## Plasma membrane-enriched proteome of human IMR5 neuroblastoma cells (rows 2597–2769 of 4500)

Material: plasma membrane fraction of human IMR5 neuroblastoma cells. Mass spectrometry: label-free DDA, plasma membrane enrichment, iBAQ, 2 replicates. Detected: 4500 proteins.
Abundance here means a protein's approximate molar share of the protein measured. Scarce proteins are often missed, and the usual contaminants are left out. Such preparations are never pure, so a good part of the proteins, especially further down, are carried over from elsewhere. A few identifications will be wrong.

rank	gene	description	amount (ppm)	seen in
2597	SKIC8	Superkiller complex protein 8	14	2/2
2598	TMBIM6	Bax inhibitor 1	14	2/2
2599	MRPS14	Small ribosomal subunit protein uS14m	14	2/2
2600	UCK2	Uridine-cytidine kinase 2	14	2/2
2601	GFRA1	GDNF family receptor alpha-1	14	2/2
2602	CNST	Consortin	14	2/2
2603	LANCL2	LanC-like protein 2	14	2/2
2604	NUP85	Nuclear pore complex protein Nup85	14	2/2
2605	ARL10	ADP-ribosylation factor-like protein 10	14	2/2
2606	ADGRL1	Adhesion G protein-coupled receptor L1	14	2/2
2607	PIP4K2B	Phosphatidylinositol 5-phosphate 4-kinase type-2 beta	14	2/2
2608	NECTIN3	Nectin-3	14	2/2
2609	SLC36A4	Neutral amino acid uniporter 4	14	2/2
2610	NRM	Nurim	14	2/2
2611	CTNNBL1	Beta-catenin-like protein 1	14	2/2
2612	SLC26A2	Sulfate transporter	13	2/2
2613	WASHC5	WASH complex subunit 5	13	2/2
2614	ACBD3	Golgi resident protein GCP60	13	2/2
2615	ELAVL3	ELAV-like protein 3	13	2/2
2616	RBBP7	Histone-binding protein RBBP7	13	2/2
2617	ANO10	Anoctamin-10	13	2/2
2618	SEZ6	Seizure protein 6 homolog	13	2/2
2619	LZTS1	Leucine zipper putative tumor suppressor 1	13	2/2
2620	SLC30A9	Proton-coupled zinc antiporter SLC30A9, mitochondrial	13	2/2
2621	SPPL2A	Signal peptide peptidase-like 2A	13	2/2
2622	GNPTG	N-acetylglucosamine-1-phosphotransferase subunit gamma	13	2/2
2623	SNRPB2	U2 small nuclear ribonucleoprotein B''	13	2/2
2624	EIF2AK2	Interferon-induced, double-stranded RNA-activated protein kinase	13	2/2
2625	ARHGAP1	Rho GTPase-activating protein 1	13	2/2
2626	SLC38A3	Sodium-coupled neutral amino acid transporter 3	13	2/2
2627	JPT2	Jupiter microtubule associated homolog 2	13	2/2
2628	NCAPG	Condensin complex subunit 3	13	2/2
2629	FRMD5	FERM domain-containing protein 5	13	2/2
2630	RMC1	Regulator of MON1-CCZ1 complex	13	2/2
2631	DOLK	Dolichol kinase	13	2/2
2632	UQCC6	Ubiquinol-cytochrome c reductase complex assembly factor 6	13	1/2
2633	PBXIP1	Pre-B-cell leukemia transcription factor-interacting protein 1	13	2/2
2634	ABHD13	Protein ABHD13	13	2/2
2635	KIF2A	Kinesin-like protein KIF2A	13	2/2
2636	RCE1	CAAX prenyl protease 2	13	2/2
2637	COMMD4	COMM domain-containing protein 4	13	2/2
2638	RNFT2	E3 ubiquitin-protein ligase RNFT2	13	2/2
2639	MICU1	Calcium uptake protein 1, mitochondrial	13	2/2
2640	HIBADH	3-hydroxyisobutyrate dehydrogenase, mitochondrial	13	2/2
2641	CNOT1	CCR4-NOT transcription complex subunit 1	13	2/2
2642	ATP6V1G2	V-type proton ATPase subunit G 2	13	2/2
2643	NACAD	NAC-alpha domain-containing protein 1	13	2/2
2644	SDC3	Syndecan-3	13	2/2
2645	ALDH1B1	Aldehyde dehydrogenase X, mitochondrial	13	2/2
2646	RFT1	Man(5)GlcNAc(2)-PP-dolichol translocation protein RFT1	13	2/2
2647	WFS1	Wolframin	13	2/2
2648	CDV3	Protein CDV3 homolog	13	2/2
2649	CPT2	Carnitine O-palmitoyltransferase 2, mitochondrial	13	2/2
2650	DLD	Dihydrolipoyl dehydrogenase, mitochondrial	13	2/2
2651	ABLIM1	Actin-binding LIM protein 1	13	2/2
2652	CHMP2A	Charged multivesicular body protein 2a	13	2/2
2653	RAB11FIP1	Rab11 family-interacting protein 1	13	2/2
2654	PYCR2	Pyrroline-5-carboxylate reductase 2	13	2/2
2655	BLVRA	Biliverdin reductase A	13	2/2
2656	TOR1A	Torsin-1A	13	2/2
2657	MRPS35	Small ribosomal subunit protein mS35	13	2/2
2658	ABHD14B	Putative protein-lysine deacylase ABHD14B	13	2/2
2659	EBNA1BP2	Probable rRNA-processing protein EBP2	13	2/2
2660	CPSF6	Cleavage and polyadenylation specificity factor subunit 6	13	2/2
2661	PURB	Transcriptional regulator protein Pur-beta	12	2/2
2662	MTHFD1L	Monofunctional C1-tetrahydrofolate synthase, mitochondrial	12	2/2
2663	MCM5	DNA replication licensing factor MCM5	12	2/2
2664	WASHC2A	WASH complex subunit 2A	12	2/2
2665	PTPA	Serine/threonine-protein phosphatase 2A activator	12	2/2
2666	ARL6	ADP-ribosylation factor-like protein 6	12	2/2
2667	PLPP6	Polyisoprenoid diphosphate/phosphate phosphohydrolase PLPP6	12	2/2
2668	OS9	Protein OS-9	12	2/2
2669	SHPRH	E3 ubiquitin-protein ligase SHPRH	12	2/2
2670	TXLNA	Alpha-taxilin	12	2/2
2671	PHF6	PHD finger protein 6	12	2/2
2672	SF3B4	Splicing factor 3B subunit 4	12	2/2
2673	BAZ1B	Tyrosine-protein kinase BAZ1B	12	2/2
2674	GEMIN2	Gem-associated protein 2	12	2/2
2675	MAP2K1	Dual specificity mitogen-activated protein kinase kinase 1	12	2/2
2676	TBL1XR1	F-box-like/WD repeat-containing protein TBL1XR1	12	2/2
2677	EXOSC4	Exosome complex component RRP41	12	2/2
2678	SLC4A2	Anion exchange protein 2	12	2/2
2679	MRPS34	Small ribosomal subunit protein mS34	12	2/2
2680	TRIAP1	TP53-regulated inhibitor of apoptosis 1	12	2/2
2681	EXTL3	Exostosin-like 3	12	2/2
2682	SLC35E2B/SLC35E2A	Solute carrier family 35 member E2B	12	2/2
2683	CSNK1E	Casein kinase I isoform epsilon	12	2/2
2684	BMPR1A	Bone morphogenetic protein receptor type-1A	12	2/2
2685	APLP2	Amyloid beta precursor like protein 2	12	2/2
2686	COPG1	Coatomer subunit gamma-1	12	2/2
2687	PBK	Lymphokine-activated killer T-cell-originated protein kinase	12	2/2
2688	ADCY9	Adenylate cyclase type 9	12	2/2
2689	PTER	N-acetyltaurine hydrolase	12	1/2
2690	SPRED2	Sprouty-related, EVH1 domain-containing protein 2	12	2/2
2691	RIDA	2-iminobutanoate/2-iminopropanoate deaminase	12	2/2
2692	PRPF6	Pre-mRNA-processing factor 6	12	2/2
2693	ADCY6	Adenylate cyclase type 6	12	2/2
2694	SH3GLB2	Endophilin-B2	12	2/2
2695	DCLK1	Serine/threonine-protein kinase DCLK1	12	2/2
2696	SF3A1	Splicing factor 3A subunit 1	12	2/2
2697	WASF1	Actin-binding protein WASF1	12	2/2
2698	NCDN	Neurochondrin	12	2/2
2699	MACROD1	ADP-ribose glycohydrolase MACROD1	12	2/2
2700	CRACD	Capping protein-inhibiting regulator of actin dynamics	12	2/2
2701	PI4KA	Phosphatidylinositol 4-kinase alpha	12	2/2
2702	SNN	Stannin	12	1/2
2703	POM121	Nuclear envelope pore membrane protein POM 121	12	2/2
2704	UBQLN2	Ubiquilin-2	12	2/2
2705	NEU3	Sialidase-3	12	2/2
2706	LYPLA1	Acyl-protein thioesterase 1	12	2/2
2707	NUP98	Nuclear pore complex protein Nup98-Nup96	12	2/2
2708	CEP170	Centrosomal protein of 170 kDa	12	2/2
2709	NCAPD2	Condensin complex subunit 1	12	2/2
2710	GLS	Glutaminase kidney isoform, mitochondrial	12	2/2
2711	G3BP2	Ras GTPase-activating protein-binding protein 2	12	2/2
2712	CARS1	Cysteine--tRNA ligase, cytoplasmic	12	2/2
2713	ERMP1	Endoplasmic reticulum metallopeptidase 1	11	2/2
2714	NAA50	N-alpha-acetyltransferase 50	11	2/2
2715	DNAJC2	DnaJ homolog subfamily C member 2	11	2/2
2716	LMTK2	Serine/threonine-protein kinase LMTK2	11	2/2
2717	STX17	Syntaxin-17	11	2/2
2718	GAPVD1	GTPase-activating protein and VPS9 domain-containing protein 1	11	2/2
2719	NIT2	Omega-amidase NIT2	11	2/2
2720	NTPCR	Cancer-related nucleoside-triphosphatase	11	2/2
2721	NTRK3	NT-3 growth factor receptor	11	2/2
2722	PSPH	Phosphoserine phosphatase	11	2/2
2723	HP1BP3	Heterochromatin protein 1-binding protein 3	11	2/2
2724	JAK1	Tyrosine-protein kinase JAK1	11	2/2
2725	ZNRF2	E3 ubiquitin-protein ligase ZNRF2	11	2/2
2726	MPP1	55 kDa erythrocyte membrane protein	11	2/2
2727	RPL7L1	Ribosomal protein uL30-like	11	2/2
2728	SEPTIN5	Septin-5	11	2/2
2729	EXOC1	Exocyst complex component 1	11	2/2
2730	PHOX2A	Paired mesoderm homeobox protein 2A	11	2/2
2731	METAP2	Methionine aminopeptidase 2	11	2/2
2732	FAM163B	Protein FAM163B	11	2/2
2733	GATD3	Glutamine amidotransferase-like class 1 domain-containing protein 3, mitochondrial	11	2/2
2734	INPP5K	Inositol polyphosphate 5-phosphatase K	11	2/2
2735	IMP3	U3 small nucleolar ribonucleoprotein protein IMP3	11	2/2
2736	C8orf33	UPF0488 protein C8orf33	11	2/2
2737	PPFIA1	Liprin-alpha-1	11	2/2
2738	AMPD2	AMP deaminase 2	11	2/2
2739	TPCN1	Two pore channel protein 1	11	2/2
2740	RNF114	E3 ubiquitin-protein ligase RNF114	11	2/2
2741	ZC3HC1	Zinc finger C3HC-type protein 1	11	2/2
2742	DCTN6	Dynactin subunit 6	11	2/2
2743	LSM12	Protein LSM12	11	2/2
2744	STRN3	Striatin-3	11	2/2
2745	PRKAR1B	cAMP-dependent protein kinase type I-beta regulatory subunit	11	1/2
2746	GDAP2	Ganglioside-induced differentiation-associated protein 2	11	2/2
2747	CLN5	Bis(monoacylglycero)phosphate synthase CLN5	11	2/2
2748	PSMG1	Proteasome assembly chaperone 1	11	2/2
2749	EXOSC3	Exosome complex component RRP40	11	2/2
2750	FKTN	Ribitol-5-phosphate transferase FKTN	11	2/2
2751	MACO1	Macoilin	11	2/2
2752	UBE2G1	Ubiquitin-conjugating enzyme E2 G1	11	2/2
2753	ELP1	Elongator complex protein 1	11	2/2
2754	SORL1	Sortilin-related receptor	11	2/2
2755	PRCC	Proline-rich protein PRCC	11	2/2
2756	STRN	Striatin	11	2/2
2757	UBQLN4	Ubiquilin-4	11	2/2
2758	CLCN5	H(+)/Cl(-) exchange transporter 5	11	2/2
2759	POLR2C	DNA-directed RNA polymerase II subunit RPB3	11	2/2
2760	TMEM108	Transmembrane protein 108	11	2/2
2761	TMEM104	Transmembrane protein 104	11	2/2
2762	PXYLP1	2-phosphoxylose phosphatase 1	11	2/2
2763	APPL1	DCC-interacting protein 13-alpha	11	2/2
2764	ST6GALNAC5	Alpha-N-acetylgalactosaminide alpha-2,6-sialyltransferase 5	10	2/2
2765	API5	Apoptosis inhibitor 5	10	2/2
2766	EXT2	Exostosin-2	10	2/2
2767	FOXRED1	FAD-dependent oxidoreductase domain-containing protein 1	10	2/2
2768	SRRM1	Serine/arginine repetitive matrix protein 1	10	2/2
2769	SLMAP	Sarcolemmal membrane-associated protein	10	2/2